Protein abundance in Escherichia coli K-12 native cell extracts pooled across ten culture conditions (rows 1–199 of 2193)

Escherichia coli K-12 strain BW25113 was grown under ten different culture conditions and harvested in early exponential growth. Cells were broken by sonication, and the native protein extracts were separated by ion-exchange chromatography for a co-fractionation study of protein complexes. Each fraction was digested and quantified with TMT10plex isobaric tags. The abundance shown here is each protein's signal summed over all fractions and conditions.

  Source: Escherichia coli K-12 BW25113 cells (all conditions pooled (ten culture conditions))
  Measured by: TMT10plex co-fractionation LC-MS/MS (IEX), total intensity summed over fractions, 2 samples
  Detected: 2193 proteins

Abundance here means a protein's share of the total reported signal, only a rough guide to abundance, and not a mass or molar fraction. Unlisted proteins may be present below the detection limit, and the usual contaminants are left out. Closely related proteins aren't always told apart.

1. Enolase (eno)	2.5%
2. Glyceraldehyde-3-phosphate dehydrogenase A (gapA)	2%
3. Formate acetyltransferase 1 (pflB)	2%
4. Elongation factor Tu 1 (tufA)	1.5%
5. Bifunctional aldehyde-alcohol dehydrogenase AdhE (adhE)	1.4%
6. Isocitrate dehydrogenase [NADP] (icd)	1.2%
7. Aconitate hydratase B (acnB)	1.1%
8. Elongation factor Ts (tsf)	1%
9. Cysteine synthase A (cysK)	1%
10. Malate dehydrogenase (mdh)	0.97%
11. Phosphoglycerate kinase (pgk)	0.88%
12. Serine hydroxymethyltransferase (glyA)	0.85%
13. Alkyl hydroperoxide reductase C (ahpC)	0.82%
14. Autonomous glycyl radical cofactor (grcA)	0.79%
15. Transaldolase B (talB)	0.77%
16. Chaperone protein DnaK (dnaK)	0.77%
17. Leu/Ile/Val-binding protein (livJ)	0.73%
18. Transketolase 1 (tktA)	0.72%
19. Trigger factor (tig)	0.72%
20. Periplasmic oligopeptide-binding protein OppA (oppA)	0.69%
21. Ketol-acid reductoisomerase (NADP(+)) (ilvC)	0.69%
22. Large ribosomal subunit protein uL6 (rplF)	0.68%
23. Elongation factor G (fusA)	0.67%
24. Large ribosomal subunit protein uL10 (rplJ)	0.65%
25. 2,3-bisphosphoglycerate-dependent phosphoglycerate mutase (gpmA)	0.65%
26. D-galactose/methyl-galactoside binding periplasmic protein MglB (mglB)	0.63%
27. Glutamate synthase [NADPH] large chain (gltB)	0.62%
28. Small ribosomal subunit protein bS1 (rpsA)	0.56%
29. DNA-binding protein H-NS (hns)	0.56%
30. Succinate--CoA ligase [ADP-forming] subunit beta (sucC)	0.56%
31. 5-methyltetrahydropteroyltriglutamate--homocysteine methyltransferase (metE)	0.54%
32. Dipeptide-binding protein (dppA)	0.53%
33. Pyruvate kinase I (pykF)	0.53%
34. Isocitrate lyase (aceA)	0.51%
35. Isoleucine--tRNA ligase (ileS)	0.5%
36. Triosephosphate isomerase (tpiA)	0.49%
37. Aspartate carbamoyltransferase regulatory chain (pyrI)	0.48%
38. Carbamoyl phosphate synthase large chain (carB)	0.47%
39. Large ribosomal subunit protein uL11 (rplK)	0.45%
40. Glutamate/aspartate import solute-binding protein (gltI)	0.43%
41. Aspartate aminotransferase (aspC)	0.43%
42. D-3-phosphoglycerate dehydrogenase (serA)	0.42%
43. Cold shock-like protein CspC (cspC)	0.42%
44. Aspartate carbamoyltransferase catalytic subunit (pyrB)	0.41%
45. 2,3,4,5-tetrahydropyridine-2,6-dicarboxylate N-succinyltransferase (dapD)	0.41%
46. Cold shock-like protein CspE (cspE)	0.41%
47. Aspartate-semialdehyde dehydrogenase (asd)	0.41%
48. Acetate kinase (ackA)	0.41%
49. 3-oxoacyl-[acyl-carrier-protein] synthase 1 (fabB)	0.41%
50. Large ribosomal subunit protein bL9 (rplI)	0.41%
51. Large ribosomal subunit protein uL15 (rplO)	0.4%
52. Translation initiation factor IF-2 (infB)	0.4%
53. Succinate--CoA ligase [ADP-forming] subunit alpha (sucD)	0.39%
54. Fructose-bisphosphate aldolase class 2 (fbaA)	0.39%
55. Adenylate kinase (adk)	0.39%
56. KHG/KDPG aldolase (eda)	0.39%
57. Lactaldehyde dehydrogenase (aldA)	0.39%
58. Co-chaperonin GroES (groES)	0.39%
59. Malate synthase G (glcB)	0.38%
60. 6-phosphogluconate dehydrogenase, decarboxylating (gnd)	0.38%
61. Small ribosomal subunit protein uS12 (rpsL)	0.37%
62. Malate synthase A (aceB)	0.37%
63. Tryptophanase (tnaA)	0.36%
64. FKBP-type peptidyl-prolyl cis-trans isomerase FkpA (fkpA)	0.36%
65. Citrate synthase (gltA)	0.35%
66. Phenylalanine--tRNA ligase beta subunit (pheT)	0.35%
67. Deoxyribose-phosphate aldolase (deoC)	0.34%
68. Glutamate synthase [NADPH] small chain (gltD)	0.34%
69. Transaldolase A (talA)	0.34%
70. Leucine-specific-binding protein (livK)	0.34%
71. Large ribosomal subunit protein uL3 (rplC)	0.34%
72. Putative selenoprotein YdfZ (ydfZ)	0.34%
73. Histidine-binding periplasmic protein (hisJ)	0.34%
74. Ribosome-recycling factor (frr)	0.34%
75. Peptidyl-prolyl cis-trans isomerase B (ppiB)	0.34%
76. D-tagatose-1,6-bisphosphate aldolase subunit GatY (gatY)	0.33%
77. Tryptophan synthase alpha chain (trpA)	0.33%
78. L-cystine-binding protein TcyJ (tcyJ)	0.33%
79. Lysine/arginine/ornithine-binding periplasmic protein (argT)	0.32%
80. Superoxide dismutase [Mn] (sodA)	0.32%
81. ABC transporter arginine-binding protein 1 (artJ)	0.31%
82. Acetyl-coenzyme A synthetase (acs)	0.3%
83. Superoxide dismutase [Fe] (sodB)	0.3%
84. S-ribosylhomocysteine lyase (luxS)	0.3%
85. Small ribosomal subunit protein uS2 (rpsB)	0.29%
86. Xylose isomerase (xylA)	0.29%
87. 2-iminobutanoate/2-iminopropanoate deaminase (ridA)	0.29%
88. Thiosulfate-binding protein (cysP)	0.29%
89. Glucose-6-phosphate isomerase (pgi)	0.29%
90. Glutamine-binding periplasmic protein (glnH)	0.29%
91. CTP synthase (pyrG)	0.29%
92. Large ribosomal subunit protein uL2 (rplB)	0.28%
93. Alanine--tRNA ligase (alaS)	0.28%
94. Pyruvate kinase II (pykA)	0.28%
95. Small ribosomal subunit protein uS10 (rpsJ)	0.28%
96. Large ribosomal subunit protein uL22 (rplV)	0.28%
97. Adenylosuccinate synthetase (purA)	0.28%
98. Osmotically-inducible protein Y (osmY)	0.28%
99. Phosphoribosylaminoimidazole-succinocarboxamide synthase (purC)	0.27%
100. Chaperone protein Skp (skp)	0.26%
101. Ribose import binding protein RbsB (rbsB)	0.26%
102. Large ribosomal subunit protein uL18 (rplR)	0.25%
103. Biotin carboxylase (accC)	0.25%
104. Phospho-2-dehydro-3-deoxyheptonate aldolase, Phe-sensitive (aroG)	0.25%
105. Protein YdgH (ydgH)	0.25%
106. Glycine--tRNA ligase beta subunit (glyS)	0.25%
107. Macrodomain Ori protein (maoP)	0.25%
108. Glutamine--tRNA ligase (glnS)	0.24%
109. Thiol peroxidase (tpx)	0.24%
110. Inosine-5'-monophosphate dehydrogenase (guaB)	0.24%
111. Large ribosomal subunit protein uL1 (rplA)	0.24%
112. Small ribosomal subunit protein uS4 (rpsD)	0.24%
113. Enoyl-[acyl-carrier-protein] reductase [NADH] FabI (fabI)	0.24%
114. Phosphoenolpyruvate carboxylase (ppc)	0.23%
115. Adenylosuccinate lyase (purB)	0.23%
116. Chaperone protein ClpB (clpB)	0.23%
117. Fumarate hydratase class I, aerobic (fumA)	0.23%
118. Large ribosomal subunit protein bL19 (rplS)	0.23%
119. Small ribosomal subunit protein uS8 (rpsH)	0.23%
120. Bifunctional purine biosynthesis protein PurH (purH)	0.22%
121. Large ribosomal subunit protein uL13 (rplM)	0.22%
122. Transcription termination factor Rho (rho)	0.22%
123. 2,3-bisphosphoglycerate-independent phosphoglycerate mutase (gpmI)	0.21%
124. Large ribosomal subunit protein bL12 (rplL)	0.21%
125. Methylglyoxal reductase DkgA (dkgA)	0.21%
126. Large ribosomal subunit protein bL28 (rpmB)	0.21%
127. Maltose/maltodextrin-binding periplasmic protein (malE)	0.21%
128. Oxygen-insensitive NAD(P)H nitroreductase (nfsB)	0.21%
129. Carbamoyl phosphate synthase small chain (carA)	0.21%
130. Small ribosomal subunit protein bS21 (rpsU)	0.21%
131. Probable Fe(2+)-trafficking protein (yggX)	0.21%
132. Aspartate--tRNA ligase (aspS)	0.2%
133. Large ribosomal subunit protein bL25 (rplY)	0.2%
134. Inorganic pyrophosphatase (ppa)	0.19%
135. Glucose-6-phosphate 1-dehydrogenase (zwf)	0.19%
136. Cytosol non-specific dipeptidase (pepD)	0.19%
137. 3-oxoacyl-[acyl-carrier-protein] reductase FabG (fabG)	0.18%
138. Uracil phosphoribosyltransferase (upp)	0.18%
139. Sulfite reductase [NADPH] hemoprotein beta-component (cysI)	0.18%
140. Large ribosomal subunit protein uL30 (rpmD)	0.18%
141. Acid stress chaperone HdeB (hdeB)	0.18%
142. Malonyl CoA-acyl carrier protein transacylase (fabD)	0.18%
143. Large ribosomal subunit protein bL27 (rpmA)	0.18%
144. Dihydroorotase (pyrC)	0.18%
145. Gamma-glutamyl phosphate reductase (proA)	0.18%
146. Leucine--tRNA ligase (leuS)	0.17%
147. Small ribosomal subunit protein bS20 (rpsT)	0.17%
148. Peroxiredoxin OsmC (osmC)	0.17%
149. Putative ABC transporter arginine-binding protein 2 (artI)	0.17%
150. Transketolase 2 (tktB)	0.17%
151. Phenylalanine--tRNA ligase alpha subunit (pheS)	0.17%
152. Phosphoribosylformylglycinamidine synthase (purL)	0.17%
153. GTP cyclohydrolase 1 (folE)	0.17%
154. ATP synthase subunit alpha (atpA)	0.17%
155. Small ribosomal subunit protein uS14 (rpsN)	0.17%
156. Threonine synthase (thrC)	0.17%
157. Phosphoenolpyruvate carboxykinase (ATP) (pckA)	0.17%
158. Thioredoxin 1 (trxA)	0.16%
159. Phosphoglucosamine mutase (glmM)	0.16%
160. Nucleoside diphosphate kinase (ndk)	0.16%
161. Phosphocarrier protein HPr (ptsH)	0.16%
162. Phosphate acetyltransferase (pta)	0.16%
163. NADP-dependent 3-hydroxy acid dehydrogenase YdfG (ydfG)	0.16%
164. Chaperone SurA (surA)	0.16%
165. Phosphoglucomutase (pgm)	0.15%
166. Large ribosomal subunit protein uL14 (rplN)	0.15%
167. Cold shock protein CspA (cspA)	0.15%
168. Phosphoserine aminotransferase (serC)	0.15%
169. Uncharacterized protein YahO (yahO)	0.15%
170. Large ribosomal subunit protein bL33 (rpmG)	0.15%
171. Purine nucleoside phosphorylase DeoD-type (deoD)	0.15%
172. Uncharacterized protein YggE (yggE)	0.15%
173. UDP-galactopyranose mutase (glf)	0.15%
174. Dihydroxy-acid dehydratase (ilvD)	0.14%
175. PTS system glucose-specific EIIA component (crr)	0.14%
176. Fumarate hydratase class II (fumC)	0.14%
177. Toxin-antitoxin biofilm protein TabA (tabA)	0.14%
178. Alkyl hydroperoxide reductase subunit F (ahpF)	0.14%
179. Glutaredoxin 2 (grxB)	0.14%
180. Large ribosomal subunit protein bL21 (rplU)	0.14%
181. Large ribosomal subunit protein uL5 (rplE)	0.14%
182. Glucose-1-phosphatase (agp)	0.14%
183. Small ribosomal subunit protein uS3 (rpsC)	0.14%
184. RNA chaperone ProQ (proQ)	0.13%
185. Chaperonin GroEL (groEL)	0.13%
186. 3-phosphoshikimate 1-carboxyvinyltransferase (aroA)	0.13%
187. Mannose-6-phosphate isomerase (manA)	0.13%
188. D-tagatose-1,6-bisphosphate aldolase subunit GatZ (gatZ)	0.13%
189. Carbonic anhydrase 2 (can)	0.13%
190. Large ribosomal subunit protein uL23 (rplW)	0.13%
191. Catalase-peroxidase (katG)	0.13%
192. Periplasmic serine endoprotease DegP (degP)	0.13%
193. Large ribosomal subunit protein bL32 (rpmF)	0.13%
194. Glucosamine-6-phosphate deaminase (nagB)	0.13%
195. Nucleotide-binding protein YajQ (yajQ)	0.13%
196. Cysteine desulfurase IscS (iscS)	0.13%
197. Cation efflux system protein CusF (cusF)	0.13%
198. UDP-glucose 4-epimerase (galE)	0.13%
199. NH(3)-dependent NAD(+) synthetase (nadE)	0.13%

Glycolytic enzymes such as enolase, glyceraldehyde-3-phosphate dehydrogenase and phosphoglycerate kinase lead the list, along with elongation factors Tu, Ts and G, chaperones and TCA-cycle enzymes. The fermentative enzymes PflB, AdhE and GrcA also rank highly, as do periplasmic solute-binding proteins (OppA, LivJ, MglB, DppA), which are released by sonication. The extracts were prepared in native form for chromatography, so insoluble membrane proteins are likely under-represented.